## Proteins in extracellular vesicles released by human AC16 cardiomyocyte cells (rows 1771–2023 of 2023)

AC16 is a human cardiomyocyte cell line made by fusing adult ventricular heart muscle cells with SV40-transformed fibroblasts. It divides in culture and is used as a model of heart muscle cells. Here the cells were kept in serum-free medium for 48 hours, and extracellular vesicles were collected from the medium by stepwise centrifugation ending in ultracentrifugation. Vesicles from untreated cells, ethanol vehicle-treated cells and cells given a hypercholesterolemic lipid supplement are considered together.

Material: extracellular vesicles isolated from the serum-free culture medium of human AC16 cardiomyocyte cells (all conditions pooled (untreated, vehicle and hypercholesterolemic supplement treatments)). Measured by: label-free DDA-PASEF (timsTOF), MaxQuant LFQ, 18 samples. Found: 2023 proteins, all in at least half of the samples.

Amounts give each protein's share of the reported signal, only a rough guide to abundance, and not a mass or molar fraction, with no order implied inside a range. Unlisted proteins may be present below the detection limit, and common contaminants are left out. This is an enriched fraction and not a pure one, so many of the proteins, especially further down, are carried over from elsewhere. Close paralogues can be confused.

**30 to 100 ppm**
• Protein unc-45 homolog A (UNC45A); usual location: cytoplasm and perinuclear region

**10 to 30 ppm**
• Acetyl-CoA acetyltransferase, mitochondrial (ACAT1); usual location: mitochondrion
• A disintegrin and metalloproteinase with thrombospondin motifs 1 (ADAMTS1); usual location: secreted and extracellular space
• Actin filament-associated protein 1 (AFAP1); usual location: cytoplasm and cytoskeleton
• Anaphase-promoting complex subunit 7 (ANAPC7); usual location: cytoplasm and cytoskeleton
• Ankyrin repeat domain-containing protein 17 (ANKRD17); usual location: cytoplasm and nucleus
• Anoctamin-6 (ANO6); usual location: cell membrane
• Anthrax toxin receptor 2 (ANTXR2); usual location: cell membrane and endoplasmic reticulum
• AP-3 complex subunit beta-1 (AP3B1); usual location: cytoplasmic vesicle and clathrin-coated vesicle membrane
• ADP-ribosylation factor GTPase-activating protein 1 (ARFGAP1); usual location: cytoplasm and Golgi
• Set1/Ash2 histone methyltransferase complex subunit ASH2 (ASH2L); usual location: nucleus
• Ubiquitin-like-conjugating enzyme ATG3 (ATG3); usual location: cytoplasm
• Ubiquitin-like modifier-activating enzyme ATG7 (ATG7); usual location: cytoplasm and preautophagosomal structure
• Sodium/potassium-transporting ATPase subunit beta-1 (ATP1B1); usual location: cell membrane and apical cell membrane
• Calcium-transporting ATPase type 2C member 1 (ATP2C1); usual location: Golgi
• Tyrosine-protein kinase receptor UFO (AXL); usual location: cell membrane
• BAG family molecular chaperone regulator 3 (BAG3); usual location: nucleus and cytoplasm
• BolA-like protein 2 (BOLA2); usual location: cytoplasm and nucleus
• eIF5-mimic protein 2 (BZW1)
• Cysteine--tRNA ligase, cytoplasmic (CARS1); usual location: cytoplasm
• Catalase (CAT); usual location: peroxisome
• Coiled-coil domain-containing protein 124 (CCDC124); usual location: cytoplasm and cytoskeleton
• Coiled-coil domain-containing protein 137 (CCDC137); usual location: chromosome
• CCN family member 3 (CCN3); usual location: secreted and cytoplasm
• G2/mitotic-specific cyclin-B1 (CCNB1); usual location: cytoplasm and nucleus
• Lymphocyte function-associated antigen 3 (CD58); usual location: cell membrane
• CD99 antigen (CD99); usual location: membrane
• Pre-mRNA-processing factor 17 (CDC40); usual location: nucleus
• Cyclin-dependent kinase 5 (CDK5); usual location: cytoplasm and nucleus
• Cell surface hyaluronidase CEMIP2 (CEMIP2); usual location: cell membrane
• Centrosomal protein of 170 kDa (CEP170); usual location: cytoplasm and cytoskeleton
• Charged multivesicular body protein 1a (CHMP1A); usual location: cytoplasm and endosome membrane
• Citron Rho-interacting kinase (CIT); usual location: cytoplasm
• CLIP-associating protein 1 (CLASP1); usual location: cytoplasm and cytoskeleton
• CLIP-associating protein 2 (CLASP2); usual location: cytoplasm and cytoskeleton
• Clathrin interactor 1 (CLINT1); usual location: cytoplasm and perinuclear region
• CCR4-NOT transcription complex subunit 9 (CNOT9); usual location: nucleus and cytoplasm
• Conserved oligomeric Golgi complex subunit 1 (COG1); usual location: Golgi
• Conserved oligomeric Golgi complex subunit 7 (COG7); usual location: Golgi
• Collagen alpha-1(VIII) chain (COL8A1); usual location: secreted and extracellular space
• Coatomer subunit zeta-1 (COPZ1); usual location: cytoplasm and Golgi
• Oxygen-dependent coproporphyrinogen-III oxidase, mitochondrial (CPOX); usual location: mitochondrion
• Cleavage and polyadenylation specificity factor subunit 2 (CPSF2); usual location: nucleus
• Cysteine and glycine-rich protein 2 (CSRP2); usual location: nucleus
• CYFIP-related Rac1 interactor B (CYRIB); usual location: membrane and mitochondrion
• Dolichyl-diphosphooligosaccharide--protein glycosyltransferase 48 kDa subunit (DDOST); usual location: endoplasmic reticulum
• ATP-dependent RNA helicase DHX29 (DHX29); usual location: cytoplasm
• ATP-dependent DNA/RNA helicase DHX36 (DHX36); usual location: nucleus and cytoplasm
• Putative ATP-dependent RNA helicase DHX57 (DHX57)
• Protein diaphanous homolog 3 (DIAPH3); usual location: cytoplasm and nucleus
• DnaJ homolog subfamily C member 5 (DNAJC5); usual location: cytoplasm and cytosol
• Dipeptidyl peptidase 9 (DPP9); usual location: cytoplasm and cytosol
• Enoyl-CoA hydratase, mitochondrial (ECHS1); usual location: mitochondrion
• Translation initiation factor eIF2B subunit delta (EIF2B4); usual location: cytoplasm and cytosol
• Elongator complex protein 2 (ELP2); usual location: cytoplasm and nucleus
• Epsin-1 (EPN1); usual location: cytoplasm and cell membrane
• Exocyst complex component 2 (EXOC2); usual location: midbody and midbody ring
• rRNA 2'-O-methyltransferase fibrillarin (FBL); usual location: nucleus and nucleolus
• F-box/LRR-repeat protein 18 (FBXL18)
• Pre-mRNA 3'-end-processing factor FIP1 (FIP1L1); usual location: nucleus
• Formin-like protein 2 (FMNL2); usual location: cytoplasm
• Golgi to ER traffic protein 4 homolog (GET4); usual location: cytoplasm and cytosol
• Beta-galactosidase (GLB1); usual location: lysosome and cytoplasm
• D-glucuronyl C5-epimerase (GLCE); usual location: Golgi
• N-acetylglucosamine-6-sulfatase (GNS); usual location: lysosome
• Growth factor receptor-bound protein 2 (GRB2); usual location: nucleus and cytoplasm
• Beta-adrenergic receptor kinase 1 (GRK2/GRK3); usual location: cytoplasm and cell membrane
• GTP-binding protein 4 (GTPBP4); usual location: nucleus and nucleolus
• Trifunctional enzyme subunit alpha, mitochondrial (HADHA); usual location: mitochondrion
• Hyaluronan and proteoglycan link protein 3 (HAPLN3); usual location: secreted and extracellular space
• HAUS augmin-like complex subunit 7 (HAUS7); usual location: cytoplasm and cytoskeleton
• Heme-binding protein 1 (HEBP1); usual location: cytoplasm
• E3 ubiquitin-protein ligase HECTD1 (HECTD1)
• Huntingtin-interacting protein 1 (HIP1); usual location: cytoplasm and nucleus
• HLA class I histocompatibility antigen, alpha chain E (HLA-E); usual location: cell membrane and Golgi
• Non-histone chromosomal protein HMG-14 (HMGN1); usual location: nucleus and cytoplasm
• Heat shock 70 kDa protein 14 (HSPA14); usual location: cytoplasm and cytosol
• Heat shock 70 kDa protein 1-like (HSPA1L)
• Protein Red (IK); usual location: nucleus and nucleoplasm
• Importin-11 (IPO11); usual location: cytoplasm and nucleus
• Integrin alpha-2 (ITGA2); usual location: membrane
• Integrin beta-5 (ITGB5); usual location: cell membrane
• Immunoglobulin J chain (JCHAIN); usual location: secreted
• Kinesin-like protein KIF13B (KIF13B); usual location: cytoplasm and cytoskeleton
• Kinesin-like protein KIF2A (KIF2A); usual location: cytoplasm and cytoskeleton
• La-related protein 7 (LARP7); usual location: nucleus and nucleoplasm
• Lon protease homolog, mitochondrial (LONP1); usual location: mitochondrion
• Leucine-rich repeat-containing protein 59 (LRRC59); usual location: microsome membrane and endoplasmic reticulum
• U6 snRNA-associated Sm-like protein LSm6 (LSM6); usual location: cytoplasm and nucleus
• E3 ubiquitin-protein ligase listerin (LTN1); usual location: cytoplasm and cytosol
• E3 ubiquitin-protein transferase MAEA (MAEA); usual location: cytoplasm and nucleus
• Melanoma-associated antigen D2 (MAGED2)
• Microtubule-associated protein 1S (MAP1S); usual location: nucleus and cytoplasm
• Dual specificity mitogen-activated protein kinase kinase 3 (MAP2K3)
• E3 ubiquitin-protein ligase Midline-1 (MID1); usual location: cytoplasm and cytoskeleton
• MIT domain-containing protein 1 (MITD1); usual location: late endosome membrane and midbody
• MMS19 nucleotide excision repair protein homolog (MMS19); usual location: nucleus and cytoplasm
• MOB-like protein phocein (MOB4); usual location: cytoplasm and perinuclear region
• DNA-3-methyladenine glycosylase (MPG); usual location: cytoplasm and mitochondrion
• M-phase phosphoprotein 6 (MPHOSPH6); usual location: nucleus and nucleolus
• Myosin phosphatase Rho-interacting protein (MPRIP); usual location: cytoplasm and cytoskeleton
• DNA mismatch repair protein Msh6 (MSH6); usual location: nucleus and chromosome
• Metastasis-associated protein MTA1 (MTA1/MTA3); usual location: nucleus and cytoplasm
• Phosphatidylinositol-3,5-bisphosphate 3-phosphatase MTMR6 (MTMR6); usual location: cytoplasm and endoplasmic reticulum
• Nectin-2 (NECTIN2); usual location: cell membrane
• NIF3-like protein 1 (NIF3L1); usual location: cytoplasm and nucleus
• RNA-binding protein NOB1 (NOB1); usual location: nucleus
• Nucleoplasmin-3 (NPM3); usual location: nucleus and nucleolus
• Pro-neuregulin-1, membrane-bound isoform (NRG1); usual location: cell membrane and secreted
• Sterol-4-alpha-carboxylate 3-dehydrogenase, decarboxylating (NSDHL); usual location: endoplasmic reticulum and lipid droplet
• Nuclear ubiquitous casein and cyclin-dependent kinase substrate 1 (NUCKS1); usual location: nucleus and chromosome
• Nuclear mitotic apparatus protein 1 (NUMA1); usual location: nucleus and nucleoplasm
• Nucleoporin Nup37 (NUP37); usual location: chromosome and centromere
• Inositol polyphosphate 5-phosphatase OCRL (OCRL); usual location: cytoplasmic vesicle and phagosome membrane
• Prolyl 3-hydroxylase OGFOD1 (OGFOD1); usual location: cytoplasm and nucleus
• Mimecan (OGN); usual location: secreted and extracellular space
• Olfactomedin-like protein 2A (OLFML2A); usual location: secreted
• Platelet-activating factor acetylhydrolase IB subunit alpha1 (PAFAH1B3); usual location: cytoplasm
• 4'-phosphopantetheine phosphatase (PANK4); usual location: cytoplasm
• Ethanolamine-phosphate cytidylyltransferase (PCYT2)
• 28 kDa heat- and acid-stable phosphoprotein (PDAP1)
• 2',5'-phosphodiesterase 12 (PDE12); usual location: mitochondrion
• PDZ and LIM domain protein 5 (PDLIM5); usual location: postsynaptic density and presynapse
• Sister chromatid cohesion protein PDS5 homolog B (PDS5B); usual location: nucleus
• Membrane-associated progesterone receptor component 2 (PGRMC2); usual location: membrane and nucleus
• Prohibitin-2 (PHB2); usual location: mitochondrion and cytoplasm
• Peptidyl-prolyl cis-trans isomerase NIMA-interacting 1 (PIN1); usual location: nucleus and cytoplasm
• Phosphatidylinositol 5-phosphate 4-kinase type-2 gamma (PIP4K2C); usual location: endoplasmic reticulum and cytoplasm
• Multifunctional procollagen lysine hydroxylase and glycosyltransferase LH3 (PLOD3); usual location: rough endoplasmic reticulum and endoplasmic reticulum
• RNA-binding protein PNO1 (PNO1); usual location: nucleus and nucleolus
• DNA polymerase alpha catalytic subunit (POLA1); usual location: nucleus and cytoplasm
• Protein phosphatase 1G (PPM1G); usual location: cytoplasm and membrane
• Serine/threonine-protein phosphatase 2A 56 kDa regulatory subunit epsilon isoform (PPP2R5E); usual location: cytoplasm
• Peroxiredoxin-2 (PRDX2); usual location: cytoplasm
• Peroxiredoxin-5, mitochondrial (PRDX5); usual location: mitochondrion and cytoplasm
• cAMP-dependent protein kinase catalytic subunit beta (PRKACB); usual location: cytoplasm and cell membrane
• Protein kinase C iota type (PRKCI); usual location: cytoplasm and membrane
• Interferon-inducible double-stranded RNA-dependent protein kinase activator A (PRKRA); usual location: cytoplasm and perinuclear region
• Endothelial protein C receptor (PROCR); usual location: membrane
• U4/U6 small nuclear ribonucleoprotein Prp3 (PRPF3); usual location: nucleus
• Phosphoribosyl pyrophosphate synthase-associated protein 2 (PRPSAP2)
• Protein PRRC2A (PRRC2A); usual location: cytoplasm and nucleus
• Prosaposin (PSAP); usual location: lysosome and secreted
• Proteasome assembly chaperone 2 (PSMG2); usual location: nucleus
• Parathymosin (PTMS)
• Pumilio homolog 2 (PUM2); usual location: cytoplasm and cytoplasmic granule
• Pumilio homolog 3 (PUM3); usual location: nucleus and nucleolus
• Uncharacterized protein FLJ45252 (Q6ZSR9)
• Transcriptional regulator QRICH1 (QRICH1); usual location: nucleus and cytoplasm
• Ras-related protein Rab-32 (RAB32); usual location: mitochondrion and cytoplasmic vesicle
• Rab3 GTPase-activating protein non-catalytic subunit (RAB3GAP2); usual location: cytoplasm and endoplasmic reticulum
• E3 SUMO-protein ligase RanBP2 (RANBP2); usual location: nucleus and nuclear pore complex
• RNA binding protein fox-1 homolog 2 (RBFOX2/RBFOX1); usual location: nucleus and cytoplasm
• Replication factor C subunit 1 (RFC1); usual location: nucleus
• Replication factor C subunit 2 (RFC2); usual location: nucleus
• Replication factor C subunit 3 (RFC3); usual location: nucleus
• Raftlin (RFTN1); usual location: cell membrane and cytoplasm
• Serine/threonine-protein kinase RIO2 (RIOK2); usual location: cytoplasm
• Rho family-interacting cell polarization regulator 1 (RIPOR1); usual location: cytoplasm and Golgi
• Rho-related GTP-binding protein RhoE (RND3); usual location: Golgi
• Dolichyl-diphosphooligosaccharide--protein glycosyltransferase subunit 1 (RPN1); usual location: endoplasmic reticulum and melanosome
• Ribonuclease P protein subunit p30 (RPP30); usual location: nucleus and nucleolus
• Ribosomal protein S6 kinase alpha-3 (RPS6KA3); usual location: nucleus and cytoplasm
• Ras-related protein R-Ras2 (RRAS2); usual location: cell membrane and Golgi
• SR-related and CTD-associated factor 4 (SCAF4); usual location: nucleus
• Secretory carrier-associated membrane protein 1 (SCAMP1); usual location: Golgi and recycling endosome membrane
• Nucleoporin SEH1 (SEH1L); usual location: chromosome and centromere
• Semaphorin-3C (SEMA3C); usual location: secreted
• Splicing factor 1 (SF1); usual location: nucleus
• SHC-transforming protein 1 (SHC1); usual location: cytoplasm and cell junction
• Sodium-coupled neutral amino acid symporter 2 (SLC38A2); usual location: cell membrane
• Sodium bicarbonate cotransporter 3 (SLC4A7); usual location: basolateral cell membrane and apical cell membrane
• SWI/SNF complex subunit SMARCC1 (SMARCC1); usual location: nucleus and cytoplasm
• Sorting nexin-17 (SNX17); usual location: cytoplasm and early endosome
• Sorbitol dehydrogenase (SORD); usual location: mitochondrion and cell projection
• Signal transducer and activator of transcription 6 (STAT6); usual location: cytoplasm and nucleus
• Serine/threonine-protein kinase 25 (STK25/STK24/STK26); usual location: cytoplasm and Golgi
• Stomatin-like protein 2, mitochondrial (STOML2); usual location: cell membrane and mitochondrion
• Syntaxin-4 (STX4); usual location: cell membrane and cell projection
• Deoxyribonuclease TATDN1 (TATDN1); usual location: nucleus
• Ribosome quality control complex subunit TCF25 (TCF25); usual location: nucleus and cytoplasm
• Telomere length regulation protein TEL2 homolog (TELO2); usual location: cytoplasm and membrane
• Thimet oligopeptidase (THOP1); usual location: cytoplasm
• THUMP domain-containing protein 1 (THUMPD1)
• Thymocyte nuclear protein 1 (THYN1); usual location: nucleus
• Translation machinery-associated protein 16 (TMA16); usual location: nucleus
• Tripeptidyl-peptidase 1 (TPP1); usual location: lysosome and melanosome
• Nucleoprotein TPR (TPR); usual location: nucleus and nuclear pore complex
• TNF receptor-associated factor 2 (TRAF2); usual location: cytoplasm
• Trafficking protein particle complex subunit 1 (TRAPPC1); usual location: Golgi and endoplasmic reticulum
• E3 ubiquitin-protein ligase TRIP12 (TRIP12); usual location: nucleus and nucleoplasm
• Tsukushi (TSKU); usual location: secreted
• Tetraspanin-5 (TSPAN5); usual location: cell membrane
• Gamma-tubulin complex component 2 (TUBGCP2); usual location: cytoplasm and cytoskeleton
• Terminal uridylyltransferase 7 (TUT7); usual location: cytoplasm
• Thioredoxin domain-containing protein 12 (TXNDC12); usual location: endoplasmic reticulum
• Thioredoxin domain-containing protein 9 (TXNDC9); usual location: cytoplasm and nucleus
• Uveal autoantigen with coiled-coil domains and ankyrin repeats (UACA); usual location: nucleus and cytoplasm
• Ubiquitin-like protein 4A (UBL4A); usual location: cytoplasm and cytosol
• Ubiquilin-1 (UBQLN1/UBQLN4/UBQLN2); usual location: cytoplasm and nucleus
• E3 ubiquitin-protein ligase UBR1 (UBR1); usual location: cytoplasm and cytosol
• Uridine-cytidine kinase 2 (UCK2)
• Regulator of nonsense transcripts 2 (UPF2); usual location: cytoplasm and perinuclear region
• Cytochrome b-c1 complex subunit 2, mitochondrial (UQCRC2); usual location: mitochondrion
• Ubiquitin carboxyl-terminal hydrolase 16 (USP16); usual location: nucleus and cytoplasm
• Ubiquitin carboxyl-terminal hydrolase 47 (USP47); usual location: cytoplasm
• Ubiquitin carboxyl-terminal hydrolase 8 (USP8); usual location: cytoplasm and nucleus
• Vasorin (VASN); usual location: membrane and secreted
• Deubiquitinating protein VCPIP1 (VCPIP1); usual location: nucleus and cytoplasm
• Vascular endothelial growth factor C (VEGFC); usual location: secreted
• Vacuolar protein sorting-associated protein 11 homolog (VPS11); usual location: endosome and late endosome membrane
• Syndetin (VPS50); usual location: recycling endosome and membrane
• Actin-binding protein WASF2 (WASF2); usual location: cytoplasm and cytoskeleton
• WASH complex subunit 2C (WASHC2C/WASHC2A); usual location: early endosome membrane and cell membrane
• WASH complex subunit 4 (WASHC4); usual location: early endosome
• WD repeat and HMG-box DNA-binding protein 1 (WDHD1); usual location: nucleus and nucleoplasm
• Protein Wnt-5a (WNT5A); usual location: secreted and extracellular space
• Zinc finger CCCH-type antiviral protein 1-like (ZC3HAV1L)
• Palmitoyltransferase ZDHHC5 (ZDHHC5); usual location: cell membrane and synapse
• Zinc finger RNA-binding protein (ZFR); usual location: nucleus and cytoplasm
• Zinc finger protein 787 (ZNF787); usual location: nucleus

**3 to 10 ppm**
• Medium-chain acyl-CoA ligase ACSF2, mitochondrial (ACSF2); usual location: mitochondrion
• Fatty acid CoA ligase Acsl3 (ACSL3); usual location: mitochondrion and peroxisome
• Brefeldin A-inhibited guanine nucleotide-exchange protein 1 (ARFGEF1); usual location: cytoplasm and perinuclear region
• Rho GTPase-activating protein 35 (ARHGAP35); usual location: cytoplasm and cytoskeleton
• Calpain-5 (CAPN5)
• Leukocyte surface antigen CD47 (CD47); usual location: cell membrane
• Serine/threonine-protein kinase MRCK beta (CDC42BPB); usual location: cytoplasm and cell membrane
• Cytochrome b5 type B (CYB5B); usual location: mitochondrion
• Dipeptidyl peptidase 4 (DPP4); usual location: secreted and cell membrane
• DNA excision repair protein ERCC-6-like (ERCC6L); usual location: chromosome and centromere
• Golgin subfamily A member 2 (GOLGA2); usual location: Golgi and endoplasmic reticulum
• G-patch domain and KOW motifs-containing protein (GPKOW); usual location: nucleus
• Heme oxygenase 2 (HMOX2); usual location: microsome membrane and endoplasmic reticulum
• 3-hydroxyacyl-CoA dehydrogenase type-2 (HSD17B10); usual location: mitochondrion
• Integrin beta-3 (ITGB3); usual location: cell membrane and cell projection
• Bifunctional arginine demethylase and lysyl-hydroxylase JMJD6 (JMJD6); usual location: nucleus and nucleoplasm
• Kinesin-like protein KIF3B (KIF3B); usual location: cytoplasm and cytoskeleton
• Protein KTI12 homolog (KTI12)
• Unconventional myosin-IXb (MYO9B); usual location: cytoplasm and cell cortex
• Glycylpeptide N-tetradecanoyltransferase 2 (NMT2); usual location: cytoplasm and membrane
• Platelet-derived growth factor C (PDGFC); usual location: cytoplasm and cytosol
• Platelet-derived growth factor receptor beta (PDGFRB); usual location: cell membrane and cytoplasmic vesicle
• KH domain-containing RNA-binding protein QKI (QKI); usual location: nucleus and cytoplasm
• Rab GTPase-activating protein 1 (RABGAP1); usual location: cytoplasm and cytosol
• Ribonucleoprotein PTB-binding 1 (RAVER1); usual location: nucleus and cytoplasm
• Dolichyl-diphosphooligosaccharide--protein glycosyltransferase subunit 2 (RPN2); usual location: endoplasmic reticulum
• Solute carrier family 12 member 2 (SLC12A2); usual location: basolateral cell membrane
• Spindlin-1 (SPIN1/SPIN3); usual location: nucleus and nucleolus
• Transcription elongation factor SPT6 (SUPT6H); usual location: nucleus
• Actin nucleation-promoting factor WASL (WASL); usual location: cytoplasm and cytoskeleton

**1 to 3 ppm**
• Leucine-rich PPR motif-containing protein, mitochondrial (LRPPRC); usual location: mitochondrion and nucleus
• Very-long-chain enoyl-CoA reductase (TECR); usual location: endoplasmic reticulum